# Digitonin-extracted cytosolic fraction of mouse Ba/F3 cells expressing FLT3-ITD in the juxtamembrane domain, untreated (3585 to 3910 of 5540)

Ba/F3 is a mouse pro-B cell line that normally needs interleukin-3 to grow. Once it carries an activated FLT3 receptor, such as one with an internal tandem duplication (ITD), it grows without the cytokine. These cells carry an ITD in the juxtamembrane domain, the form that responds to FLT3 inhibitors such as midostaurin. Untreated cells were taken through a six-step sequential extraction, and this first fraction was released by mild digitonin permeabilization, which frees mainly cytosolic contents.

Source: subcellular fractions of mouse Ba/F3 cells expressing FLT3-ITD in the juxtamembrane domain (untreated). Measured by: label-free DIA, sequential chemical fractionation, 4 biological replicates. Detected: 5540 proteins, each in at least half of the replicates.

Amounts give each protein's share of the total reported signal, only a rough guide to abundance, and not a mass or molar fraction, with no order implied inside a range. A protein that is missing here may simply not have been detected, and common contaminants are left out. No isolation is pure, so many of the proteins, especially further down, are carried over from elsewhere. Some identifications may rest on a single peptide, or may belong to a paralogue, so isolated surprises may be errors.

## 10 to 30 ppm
2010005H15Rik; 2610301B20Rik; ATP-binding cassette sub-family C member 4 (Abcc4): annotated in: basolateral cell membrane and apical cell membrane; Abl interactor 1 (Abi1): annotated in: cytoplasm and nucleus; Medium-chain specific acyl-CoA dehydrogenase, mitochondrial (Acadm): annotated in: mitochondrion; Acyl-coenzyme A thioesterase 2, mitochondrial (Acot2): annotated in: mitochondrion; Long-chain-fatty-acid--CoA ligase 1 (Acsl1): annotated in: mitochondrion and peroxisome; Actin-related protein 3B (Actr3b): annotated in: cytoplasm and cytoskeleton; Adhesion G-protein coupled receptor G1 (Adgrg1): annotated in: cell membrane and secreted; RAC-gamma serine/threonine-protein kinase (Akt3): annotated in: nucleus and cytoplasm; Methylmalonate-semialdehyde/malonate-semialdehyde dehydrogenase [acylating], mitochondrial (Aldh6a1): annotated in: mitochondrion; Aldoart2; Centrosome-associated protein ALMS1 (Alms1): annotated in: cytoplasm and cytoskeleton; Anaphase-promoting complex subunit 15 (Anapc15); Angiopoietin-1 (Angpt1): annotated in: secreted.
AP-5 complex subunit mu-1 (Ap5m1): annotated in: cytoplasm and cytosol; DNA dC->dU-editing enzyme APOBEC-3 (Apobec3): annotated in: cytoplasm; ADP-ribosylation factor 1 (Arf1): annotated in: Golgi and synapse; Arfaptin-2 (Arfip2): annotated in: Golgi; Rho GTPase-activating protein 26 (Arhgap26): annotated in: cell junction and focal adhesion; Rho guanine nucleotide exchange factor 40 (Arhgef40): annotated in: cytoplasm; ADP-ribosylation factor-like protein 6 (Arl6): annotated in: cell projection and cilium membrane; ADP-ribosylation factor-like protein 6-interacting protein 4 (Arl6ip4): annotated in: nucleus and nucleolus; Armadillo repeat-containing protein 10 (Armc10): annotated in: endoplasmic reticulum and mitochondrion; Outer mitochondrial transmembrane helix translocase (Atad1): annotated in: mitochondrion and peroxisome; Atlastin-3 (Atl3): annotated in: endoplasmic reticulum; Serine-protein kinase ATM (Atm): annotated in: nucleus and cytoplasmic vesicle; V-type proton ATPase subunit G 1 (Atp6v1g1): annotated in: apical cell membrane; Transcriptional regulator ATRX (Atrx): annotated in: nucleus and chromosome; BAG family molecular chaperone regulator 4 (Bag4): annotated in: cytoplasm.
BCL2/adenovirus E1B 19 kDa protein-interacting protein 2 (Bnip2): annotated in: cytoplasm and perinuclear region; BCL2/adenovirus E1B 19 kDa protein-interacting protein 3 (Bnip3): annotated in: mitochondrion; Bromodomain-containing protein 4 (Brd4): annotated in: nucleus and chromosome; C2 domain-containing protein 5 (C2cd5): annotated in: cytoplasmic vesicle membrane and cytoplasm; Cabin1; Coiled-coil domain-containing protein 50 (Ccdc50): annotated in: cytoplasm; Cell division cycle-associated protein 3 (Cdca3): annotated in: cytoplasm and cytosol; CDK5 regulatory subunit-associated protein 2 (Cdk5rap2): annotated in: cytoplasm and cytoskeleton; CDKN2A-interacting protein (Cdkn2aip): annotated in: nucleus and nucleoplasm; CCAAT/enhancer-binding protein zeta (Cebpz): annotated in: nucleus; E3 ubiquitin-protein ligase CHFR (Chfr): annotated in: nucleus and pml body; Rab proteins geranylgeranyltransferase component A 1 (Chm): annotated in: cytoplasm and cytosol; Charged multivesicular body protein 7 (Chmp7): annotated in: cytoplasm and nucleus; Protein capicua homolog (Cic): annotated in: nucleus; Cytoskeleton-associated protein 2 (Ckap2): annotated in: cytoplasm and cytoskeleton.
Clathrin light chain B (Cltb): annotated in: cytoplasmic vesicle membrane and membrane; Protein CMSS1 (Cmss1); CCR4-NOT transcription complex subunit 4 (Cnot4): annotated in: cytoplasm and nucleus; Centrobin (Cntrob): annotated in: cytoplasm and cytoskeleton; CREB-regulated transcription coactivator 3 (Crtc3): annotated in: nucleus and cytoplasm; Cystatin-C (Cst3): annotated in: secreted; CUE domain-containing protein 2 (Cuedc2): annotated in: cytoplasm and nucleus; Cullin-5 (Cul5): annotated in: nucleus; Cytohesin-4 (Cyth4): annotated in: cell membrane; D17Wsu92e; DDB1- and CUL4-associated factor 13 (Dcaf13): annotated in: nucleus and nucleolus; DCN1-like protein 2 (Dcun1d2): annotated in: cytoplasm and nucleus; DET1- and DDB1-associated protein 1 (Dda1); DNA damage-binding protein 2 (Ddb2): annotated in: nucleus and chromosome; Protein DDI1 homolog 2 (Ddi2): annotated in: cytoplasm and cytosol.
Sphingolipid delta(4)-desaturase DES1 (Degs1): annotated in: mitochondrion and endoplasmic reticulum; Derlin-1 (Derl1): annotated in: endoplasmic reticulum; Deubiquitinase DESI2 (Desi2): annotated in: cytoplasm; Microprocessor complex subunit DGCR8 (Dgcr8): annotated in: nucleus and nucleolus; Dehydrogenase/reductase SDR family member 1 (Dhrs1): annotated in: endoplasmic reticulum; DnaJ homolog subfamily B member 4 (Dnajb4): annotated in: cytoplasm and cell membrane; DnaJ homolog subfamily C member 10 (Dnajc10): annotated in: endoplasmic reticulum; DnaJ homolog subfamily C member 24 (Dnajc24): annotated in: cytoplasm and cytoskeleton; Dual specificity phosphatase 28 (Dusp28); Dymeclin (Dym): annotated in: cytoplasm and Golgi; EH domain-binding protein 1-like protein 1 (Ehbp1l1): annotated in: endosome and recycling endosome; eIF-2-alpha kinase GCN2 (Eif2ak4): annotated in: cytoplasm; ER membrane protein complex subunit 8 (Emc8): annotated in: endoplasmic reticulum; Epsin-1 (Epn1): annotated in: cytoplasm and cell membrane; Persulfide dioxygenase ETHE1, mitochondrial (Ethe1): annotated in: cytoplasm and nucleus.
Coagulation factor X (F10): annotated in: secreted; Fanconi anemia core complex-associated protein 100 (Faap100): annotated in: nucleus; Oxaloacetate tautomerase FAHD1, mitochondrial (Fahd1): annotated in: mitochondrion and cytoplasm; Protein FAM118A (Fam118a): annotated in: membrane; Protein FAM118B (Fam118b): annotated in: nucleus and cajal body; Protein FAM222B (Fam222b); Protein FAM32A (Fam32a): annotated in: nucleus; Protein FAM3C (Fam3c): annotated in: secreted and cytoplasmic vesicle; Fbxl18; F-box/SPRY domain-containing protein 1 (Fbxo45): annotated in: secreted and postsynaptic cell membrane; F-box only protein 6 (Fbxo6): annotated in: cytoplasm; Fasciculation and elongation protein zeta-2 (Fez2); Forkhead box protein J3 (Foxj3): annotated in: nucleus; Fucose-1-phosphate guanylyltransferase (Fpgt): annotated in: cytoplasm; FRAS1-related extracellular matrix protein 1 (Frem1): annotated in: secreted and extracellular space.
Tyrosine-protein kinase FRK (Frk): annotated in: cytoplasm and nucleus; GRB2-associated-binding protein 2 (Gab2): annotated in: cytoplasm and cell membrane; Non-lysosomal glucosylceramidase (Gba2): annotated in: endoplasmic reticulum and Golgi; GDP-D-glucose phosphorylase 1 (Gdpgp1): annotated in: cytoplasm; Gem-associated protein 7 (Gemin7): annotated in: nucleus and nucleoplasm; Flap endonuclease GEN homolog 1 (Gen1): annotated in: nucleus; ADP-ribosylation factor-binding protein GGA1 (Gga1): annotated in: Golgi and endosome membrane; Gamma-glutamylcyclotransferase (Ggct); Golgin subfamily A member 4 (Golga4): annotated in: cytoplasm and Golgi; GPALPP motifs-containing protein 1 (Gpalpp1); G patch domain-containing protein 11 (Gpatch11): annotated in: chromosome and centromere; G patch domain-containing protein 4 (Gpatch4); G patch domain-containing protein 8 (Gpatch8); Protein GPR107 (Gpr107): annotated in: cell membrane and Golgi; G protein pathway suppressor 2 (Gps2): annotated in: nucleus and mitochondrion.
GrpE protein homolog 1, mitochondrial (Grpel1): annotated in: mitochondrion; Glutathione S-transferase Mu 1 (Gstm1): annotated in: cytoplasm; GTP-binding protein 2 (Gtpbp2); Interferon-induced very large GTPase 1 (Gvin1): annotated in: cytoplasm and cytosol; Granzyme C (Gzmc): annotated in: cytolytic granule; E3 ubiquitin-protein ligase HACE1 (Hace1): annotated in: Golgi and cytoplasm; HAUS augmin-like complex subunit 8 (Haus8): annotated in: cytoplasm and cytoskeleton; Host cell factor 2 (Hcfc2): annotated in: cytoplasm and nucleus; Histone deacetylase 7 (Hdac7): annotated in: nucleus and cytoplasm; Hepatoma-derived growth factor-related protein 2 (Hdgfl2): annotated in: cytoplasm and nucleus; HEAT repeat-containing protein 5A (Heatr5a); Hectd4; Hyaluronan mediated motility receptor (Hmmr): annotated in: cell surface and cytoplasm; Heat shock-related 70 kDa protein 2 (Hspa2): annotated in: cytoplasm and cytoskeleton; Serine protease HTRA2, mitochondrial (Htra2): annotated in: mitochondrion.
Checkpoint protein HUS1 (Hus1): annotated in: nucleus and cytoplasm; Inhibitor of Bruton tyrosine kinase (Ibtk): annotated in: cytoplasm and membrane; Isocitrate dehydrogenase [NADP], mitochondrial (Idh2): annotated in: mitochondrion; Ifi47; Intraflagellar transport protein 27 homolog (Ift27): annotated in: cell projection and cilium; Insulin-like growth factor 1 receptor (Igf1r): annotated in: cell membrane; U3 small nucleolar ribonucleoprotein protein IMP4 (Imp4): annotated in: nucleus and nucleolus; Type II inositol 1,4,5-trisphosphate 5-phosphatase (Inpp5b): annotated in: cytoplasm and cytosol; Insulin receptor (Insr): annotated in: cell membrane and recycling endosome membrane; Importin-13 (Ipo13): annotated in: cytoplasm and nucleus; Transcription factor JunB (Junb): annotated in: nucleus; Histone acetyltransferase KAT5 (Kat5): annotated in: nucleus and chromosome; Histone acetyltransferase KAT8 (Kat8): annotated in: nucleus and chromosome; Kelch repeat and BTB domain-containing protein 2 (Kbtbd2); Kelch repeat and BTB domain-containing protein 4 (Kbtbd4).
Lysine-specific demethylase 2A (Kdm2a): annotated in: nucleus and nucleoplasm; Ketohexokinase (Khk); Kif1bp; Kelch domain-containing protein 10 (Klhdc10): annotated in: nucleus and cytoplasm; Kelch domain-containing protein 3 (Klhdc3): annotated in: cytoplasm; Galectin-related protein (Lgalsl); Phosphatidate phosphatase LPIN1 (Lpin1): annotated in: mitochondrion and cytoplasm; Leucine-rich repeat-containing protein 1 (Lrrc1): annotated in: cytoplasm and membrane; U7 snRNA-associated Sm-like protein LSm10 (Lsm10): annotated in: nucleus; Protein LSM14 homolog B (Lsm14b): annotated in: cytoplasm and cytoplasmic ribonucleoprotein granule; Mitotic spindle assembly checkpoint protein MAD2B (Mad2l2): annotated in: nucleus and cytoplasm; Alpha-mannosidase 2x (Man2a2): annotated in: Golgi; Microtubule-associated protein 1A (Map1a): annotated in: cytoplasm and cytoskeleton; Microtubule-associated protein 1 light chain 3 beta (Map1lc3b): annotated in: cytoplasmic vesicle and autophagosome membrane; Dual specificity mitogen-activated protein kinase kinase 5 (Map2k5): annotated in: cytoplasm.
Serine/threonine-protein kinase MARK2 (Mark2): annotated in: cell membrane and lateral cell membrane; Methyl-CpG-binding domain protein 2 (Mbd2): annotated in: nucleus and chromosome; MAPK regulated corepressor interacting protein 2 (Mcrip2): annotated in: cytoplasm and stress granule; Mediator of RNA polymerase II transcription subunit 14 (Med14): annotated in: nucleus; Mediator of RNA polymerase II transcription subunit 18 (Med18): annotated in: nucleus; Mediator of RNA polymerase II transcription subunit 25 (Med25): annotated in: nucleus; Mediator of RNA polymerase II transcription subunit 29 (Med29): annotated in: nucleus; Histidine protein methyltransferase 1 homolog (Mettl18): annotated in: cytoplasm and cytosol; Lactadherin (Mfge8): annotated in: membrane and secreted; Migration and invasion enhancer 1 (Mien1): annotated in: cytoplasm and cytosol; Malectin (Mlec): annotated in: endoplasmic reticulum; Target of rapamycin complex subunit LST8 (Mlst8): annotated in: lysosome and cytoplasm; Double-strand break repair protein MRE11 (Mre11): annotated in: nucleus and chromosome; Large ribosomal subunit protein uL15m (Mrpl15): annotated in: mitochondrion; Protein LYRIC (Mtdh): annotated in: endoplasmic reticulum and nucleus.
Mitochondrial fission regulator 1-like (Mtfr1l): annotated in: mitochondrion; Myotubularin (Mtm1): annotated in: cytoplasm and cell membrane; Phosphatidylinositol-3,5-bisphosphate 3-phosphatase MTMR3 (Mtmr3): annotated in: cytoplasm and cytosol; N-alpha-acetyltransferase 30 (Naa30): annotated in: cytoplasm and nucleus; NGFI-A-binding protein 2 (Nab2): annotated in: nucleus; Nibrin (Nbn): annotated in: nucleus and chromosome; Nuclear receptor coactivator 3 (Ncoa3): annotated in: cytoplasm and nucleus; Nucleoporin NDC1 (Ndc1): annotated in: nucleus and nuclear pore complex; NADPH-dependent diflavin oxidoreductase 1 (Ndor1): annotated in: cytoplasm and perinuclear region; Nuclear factor of activated T-cells, cytoplasmic 2 (Nfatc2): annotated in: cytoplasm and nucleus; NF-kappa-B inhibitor alpha (Nfkbia): annotated in: cytoplasm and nucleus; NF-kappa-B inhibitor beta (Nfkbib): annotated in: cytoplasm and nucleus; NF-kappa-B-repressing factor (Nkrf): annotated in: nucleus and nucleolus; Nicotinamide/nicotinic acid mononucleotide adenylyltransferase 3 (Nmnat3): annotated in: mitochondrion; Nucleolar MIF4G domain-containing protein 1 (Nom1): annotated in: nucleus and nucleolus.
Nucleolar protein 9 (Nop9); Nuclear respiratory factor 1 (Nrf1): annotated in: nucleus; Ribosome biogenesis protein NSA2 homolog (Nsa2): annotated in: nucleus and nucleolus; Histone-lysine N-methyltransferase NSD3 (Nsd3): annotated in: nucleus and chromosome; NAD-capped RNA hydrolase NUDT12 (Nudt12): annotated in: cytoplasm and peroxisome; 2'-5'-oligoadenylate synthase 3 (Oas3): annotated in: cytoplasm and nucleus; Inositol polyphosphate 5-phosphatase OCRL (Ocrl): annotated in: cytoplasmic vesicle and phagosome membrane; Prolyl 3-hydroxylase OGFOD1 (Ogfod1): annotated in: cytoplasm and nucleus; Oxysterol-binding protein-related protein 3 (Osbpl3): annotated in: endoplasmic reticulum and cytoplasm; Oxysterol-binding protein-related protein 9 (Osbpl9): annotated in: late endosome membrane and Golgi; Phosphofurin acidic cluster sorting protein 2 (Pacs2): annotated in: endoplasmic reticulum and mitochondrion; Pantothenate kinase 1 (Pank1): annotated in: nucleus and nucleolus; Protein mono-ADP-ribosyltransferase PARP3 (Parp3): annotated in: nucleus and chromosome; Pericentriolar material 1 protein (Pcm1): annotated in: cytoplasm and cytoskeleton; Protein RRP5 homolog (Pdcd11): annotated in: nucleus and nucleolus.
Pyruvate dehydrogenase E1 component subunit beta, mitochondrial (Pdhb): annotated in: mitochondrion; Protein disulfide-isomerase A5 (Pdia5): annotated in: endoplasmic reticulum; p53 and DNA damage-regulated protein 1 (Pdrg1): annotated in: cytoplasm; PH-interacting protein (Phip): annotated in: nucleus; PRKCA-binding protein (Pick1): annotated in: cytoplasm and perinuclear region; Phosphatidylinositol 3-kinase regulatory subunit beta (Pik3r2); Protein PIMREG (Pimreg): annotated in: nucleus and nucleolus; Pleckstrin homology domain-containing family G member 3 (Plekhg3): annotated in: cytoplasm and cytoskeleton; Plexin domain-containing protein 2 (Plxdc2): annotated in: membrane; Patatin-like phospholipase domain-containing protein 2 (Pnpla2): annotated in: lipid droplet and cell membrane; DNA polymerase beta (Polb): annotated in: nucleus and cytoplasm; DNA polymerase epsilon subunit 2 (Pole2): annotated in: nucleus; DNA polymerase iota (Poli): annotated in: nucleus; E3 ubiquitin-protein ligase PPP1R11 (Ppp1r11); RelA-associated inhibitor (Ppp1r13l): annotated in: cytoplasm and nucleus.
Protein phosphatase inhibitor 2 (Ppp1r2); Serine/threonine-protein phosphatase 2B catalytic subunit gamma isoform (Ppp3cc): annotated in: mitochondrion; Serine/threonine-protein phosphatase 4 regulatory subunit 3B (Ppp4r3b): annotated in: cytoplasm and cytoskeleton; Inactive tyrosine-protein kinase PRAG1 (Prag1): annotated in: cytoplasm and nucleus; Bone marrow proteoglycan (Prg2): annotated in: secreted; Protein arginine N-methyltransferase 9 (Prmt9): annotated in: cytoplasm; Pre-mRNA-splicing factor 38B (Prpf38b): annotated in: nucleus; Prpf4b; Tyrosine-protein phosphatase non-receptor type 18 (Ptpn18): annotated in: nucleus and cytoplasm; Rab11 family-interacting protein 1 (Rab11fip1): annotated in: recycling endosome and cytoplasmic vesicle; Ras-related protein Rab-18 (Rab18): annotated in: endoplasmic reticulum and Golgi; Ras-related protein Rab-4B (Rab4b): annotated in: cell membrane and early endosome membrane; Rab GTPase-binding effector protein 1 (Rabep1): annotated in: cytoplasm and early endosome; DNA repair protein RAD51 homolog 1 (Rad51): annotated in: nucleus and cytoplasm; DNA repair and recombination protein RAD54-like (Rad54l): annotated in: nucleus.
RalA-binding protein 1 (Ralbp1): annotated in: cell membrane and cytoplasm; Ral GTPase-activating protein subunit alpha-1 (Ralgapa1): annotated in: cytoplasm and nucleus; Ras-related protein Rap-2c (Rap2c): annotated in: cytoplasm and recycling endosome membrane; Probable arginine--tRNA ligase, mitochondrial (Rars2): annotated in: mitochondrion; Ras association domain-containing protein 5 (Rassf5): annotated in: cytoplasm and cytoskeleton; E3 ubiquitin-protein ligase RBBP6 (Rbbp6): annotated in: nucleus and nucleolus; Ribokinase (Rbks): annotated in: cytoplasm and nucleus; RNA-binding protein 15 (Rbm15): annotated in: nucleus and nucleoplasm; Probable RNA-binding protein 19 (Rbm19): annotated in: nucleus and nucleolus; RNA-binding protein 25 (Rbm25): annotated in: nucleus and cytoplasm; RNA-binding protein 27 (Rbm27): annotated in: cytoplasm and nucleus; RNA-binding protein 47 (Rbm47): annotated in: nucleus and cytoplasm; DNA-binding protein REPIN1 (Repin1): annotated in: nucleus and cytoplasm; Regulator of G-protein signaling 3 (Rgs3): annotated in: cytoplasm and cell membrane; Inactive rhomboid protein 2 (Rhbdf2): annotated in: endoplasmic reticulum.
Regulator of MON1-CCZ1 complex (Rmc1): annotated in: lysosome and late endosome membrane; Ring finger protein 113A1 (Rnf113a1); E3 ubiquitin-protein ligase RNF31 (Rnf31): annotated in: cytoplasm; E3 ubiquitin-protein ligase RNF4 (Rnf4): annotated in: cytoplasm and nucleus; Ribosome production factor 2 homolog (Rpf2): annotated in: nucleus and nucleolus; Large ribosomal subunit protein uL5 (Rpl11): annotated in: nucleus and nucleolus; Large ribosomal subunit protein eL39 (Rpl39): annotated in: cytoplasm; Ribosomal protein S6 kinase delta-1 (Rps6kc1): annotated in: cytoplasm and membrane; Histone deacetylase complex subunit SAP30 (Sap30): annotated in: nucleus; Secretory carrier-associated membrane protein 3 (Scamp3): annotated in: membrane; Short coiled-coil protein (Scoc): annotated in: Golgi and cytoplasm; SEC14-like protein 1 (Sec14l1): annotated in: cytoplasm and Golgi; Semaphorin-4B (Sema4b): annotated in: membrane; Small EDRK-rich factor 2 (Serf2); Serpinb9.
SH3 domain-binding protein 1 (Sh3bp1): annotated in: cell projection and cell junction; Nucleotide exchange factor SIL1 (Sil1): annotated in: endoplasmic reticulum; Signal-induced proliferation-associated 1-like protein 3 (Sipa1l3): annotated in: apical cell membrane; Choline transporter-like protein 2 (Slc44a2): annotated in: cell membrane and mitochondrion; Schlafen family member 8 (Slfn8): annotated in: cytoplasm; Mothers against decapentaplegic homolog 2 (Smad2): annotated in: cytoplasm and nucleus; Mothers against decapentaplegic homolog 5 (Smad5): annotated in: cytoplasm and nucleus; SWI/SNF complex subunit SMARCC2 (Smarcc2): annotated in: nucleus; SWI/SNF-related matrix-associated actin-dependent regulator of chromatin subfamily D member 2 (Smarcd2): annotated in: nucleus; Sphingomyelin phosphodiesterase (Smpd1): annotated in: lysosome and lipid droplet; Snurportin-1 (Snupn): annotated in: nucleus and cytoplasm; Sorting nexin-20 (Snx20): annotated in: early endosome membrane and cell membrane; Sorting nexin-8 (Snx8): annotated in: early endosome membrane; Msx2-interacting protein (Spen): annotated in: nucleus; Sphingosine kinase 2 (Sphk2): annotated in: lysosome and cytoplasm.
SRSF protein kinase 2 (Srpk2): annotated in: cytoplasm and nucleus; Sulfiredoxin-1 (Srxn1): annotated in: cytoplasm; Protein phosphatase Slingshot homolog 2 (Ssh2): annotated in: cytoplasm and cytoskeleton; Microtubule nucleation factor SSNA1 (Ssna1): annotated in: nucleus and cytoplasm; Cohesin subunit SA-2 (Stag2): annotated in: nucleus and chromosome; Stefin-1 (Stfa1): annotated in: cytoplasm; STE20-related kinase adapter protein alpha (Strada): annotated in: nucleus and cytoplasm; Syntaxin-17 (Stx17): annotated in: endoplasmic reticulum and smooth endoplasmic reticulum membrane; Suppressor of fused homolog (Sufu): annotated in: cytoplasm and nucleus; Sulfite oxidase, mitochondrial (Suox): annotated in: mitochondrion; KICSTOR complex protein SZT2 (Szt2): annotated in: lysosome and peroxisome; TATA box-binding protein-associated factor RNA polymerase I subunit C (Taf1c): annotated in: nucleus and nucleolus; Transcription initiation factor TFIID subunit 6 (Taf6): annotated in: nucleus; Transport and Golgi organization protein 6 homolog (Tango6): annotated in: membrane; TBC1 domain family member 22A (Tbc1d22a).
Tbc1d22b; TATA box-binding protein-like 1 (Tbpl1): annotated in: cytoplasm and nucleus; FAST kinase domain-containing protein 4 (Tbrg4): annotated in: mitochondrion; G/T mismatch-specific thymine DNA glycosylase (Tdg): annotated in: nucleus; Transcription factor EB (Tfeb): annotated in: nucleus and cytoplasm; THO complex subunit 6 homolog (Thoc6): annotated in: nucleus; U6 snRNA (guanine-N(2))-methyltransferase THUMPD2 (Thumpd2): annotated in: nucleus; Tldc1; Mitochondrial import receptor subunit TOM70 (Tomm70): annotated in: mitochondrion; DNA topoisomerase 2-beta (Top2b): annotated in: nucleus and nucleolus; Torsin-1A (Tor1a): annotated in: endoplasmic reticulum and nucleus; Thiopurine S-methyltransferase (Tpmt): annotated in: cytoplasm; Trafficking protein particle complex subunit 13 (Trappc13); Cdc42-interacting protein 4 (Trip10): annotated in: cytoplasm and cytoskeleton; tRNA dimethylallyltransferase (Trit1): annotated in: mitochondrion and cytoplasm.
Transcription termination factor 2 (Ttf2): annotated in: cytoplasm and nucleus; Terminal uridylyltransferase 7 (Tut7): annotated in: cytoplasm; tRNA wybutosine-synthesizing protein 3 homolog (Tyw3); Ubiquitin-associated domain-containing protein 1 (Ubac1): annotated in: cytoplasm; Ubiquitin-conjugating enzyme E2 D3 (Ube2d3): annotated in: cell membrane and endosome membrane; Ubiquitin-conjugating enzyme E2 J1 (Ube2j1): annotated in: endoplasmic reticulum; Protein unc-119 homolog A (Unc119): annotated in: cytoplasm and cytoskeleton; Nucleolar pre-ribosomal-associated protein 1 (Urb1): annotated in: nucleus and nucleolus; Unconventional prefoldin RPB5 interactor (Uri1): annotated in: nucleus and cytoplasm; U3 small nucleolar RNA-associated protein 4 homolog (Utp4): annotated in: nucleus and nucleolus; WD repeat-containing protein 7 (Wdr7); WD repeat-containing protein 81 (Wdr81): annotated in: early endosome membrane and late endosome membrane; NEDD4-like E3 ubiquitin-protein ligase WWP2 (Wwp2): annotated in: nucleus; E3 ubiquitin-protein ligase XIAP (Xiap): annotated in: cytoplasm and nucleus; YEATS domain-containing protein 2 (Yeats2): annotated in: nucleus.
Splicing factor YJU2 (Yju2): annotated in: nucleus; Zbtb16; Zinc finger C2HC domain-containing protein 1A (Zc2hc1a); Zinc finger CCHC domain-containing protein 2 (Zcchc2); rRNA N(6)-adenosine-methyltransferase ZCCHC4 (Zcchc4): annotated in: cytoplasm and nucleus; Zinc finger FYVE domain-containing protein 1 (Zfyve1): annotated in: Golgi and endoplasmic reticulum; Zinc finger MIZ domain-containing protein 2 (Zmiz2): annotated in: nucleus; NFX1-type zinc finger-containing protein 1 (Znfx1): annotated in: mitochondrion and cytoplasm; Znrd1; DNA annealing helicase and endonuclease ZRANB3 (Zranb3): annotated in: nucleus and chromosome; Outer kinetochore KNL1 complex subunit ZWINT (Zwint): annotated in: nucleus and chromosome.